## Gallus gallus NUMA (Nuclear mitotic apparatus protein) [D8MIU8]

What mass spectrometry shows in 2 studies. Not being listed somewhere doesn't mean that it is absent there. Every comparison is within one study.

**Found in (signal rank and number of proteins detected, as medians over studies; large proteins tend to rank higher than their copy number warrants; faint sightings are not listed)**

chondrogenic micromass culture; rank 1900 of 5900 (1 study)

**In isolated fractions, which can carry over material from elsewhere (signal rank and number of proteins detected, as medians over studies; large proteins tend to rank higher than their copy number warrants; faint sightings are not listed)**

cultured cells, chromosome scaffold; rank 3 of 99 (1 study)

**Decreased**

chondrogenic micromass cultures from chicken embryonic limb bud chondroprogenitor cells; day 15 vs day 1 of chondrogenic culture: 1.7× (n=3)